pdi-3 – Protein disulfide-isomerase in Caenorhabditis elegans

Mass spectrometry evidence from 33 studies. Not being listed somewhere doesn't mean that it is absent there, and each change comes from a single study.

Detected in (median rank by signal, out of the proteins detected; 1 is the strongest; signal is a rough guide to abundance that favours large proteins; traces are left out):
• whole animal [rank 92 of 4700 (4 studies, 50 to 98)]
• intestine [rank 68 of 2100 (1 study)]
• larva [rank 86 of 3300 (1 study)]
• dauer larva [rank 88 of 3100 (1 study)]
• whole organism [rank 100 of 3800 (7 studies, 68 to 320)]
• young adult [rank 99 of 3000 (4 studies, 82 to 200)]
• germline [rank 50 of 720 (1 study)]
• L4 larva [rank 100 of 1700 (1 study)]
• whole worm [rank 110 of 1400 (1 study)]
• embryo [rank 140 of 1900 (1 study)]
• gonad [rank 160 of 2500 (1 study)]
• whole body (Caenorhabditis elegans with Salmonella enterica) [rank 69 of 320 (1 study)]
• whole body [rank 160 of 1500 (8 studies, middle half 140 to 170)]
• adult worm [rank 180 of 2100 (1 study)]

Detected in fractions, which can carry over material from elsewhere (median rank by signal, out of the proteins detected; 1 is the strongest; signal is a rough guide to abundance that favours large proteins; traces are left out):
• whole-animal lysate, soluble fraction [rank 77 of 4000 (1 study)]
• whole animal, polysomes [rank 130 of 2900 (1 study)]
• whole animal, insoluble fraction [rank 170 of 3900 (1 study)]
• larva, soluble fraction [rank 120 of 790 (1 study)]
• whole-animal lysate, insoluble fraction [rank 360 of 2700 (1 study)]

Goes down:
• day 6 vs day 0, wild type — insoluble protein aggregates from Caenorhabditis elegans — 1.5-fold (n=3)
• added Sip1 vs no added chaperone — insoluble fraction of lysate from non-synchronized hsp-17 deletion Caenorhabditis elegans heated at 37 °C — 3.2-fold (n=4)

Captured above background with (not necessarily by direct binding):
• SUTU-7::TurboID pull-down vs SEC-61.B TurboID control — streptavidin pull-downs of biotinylated proteins from whole L4/young adult Caenorhabditis elegans MP3 strain — 2.2-fold (n=3)

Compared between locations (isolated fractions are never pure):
• gonad vs intestine, single-worm tissue — Caenorhabditis elegans — 2.9-fold lower (n=6)
• gonad vs intestine, tissue pooled from five worms — Caenorhabditis elegans — 3.3-fold lower (n=4)
• gonad vs intestine — Caenorhabditis elegans — 4.2-fold lower (n=3)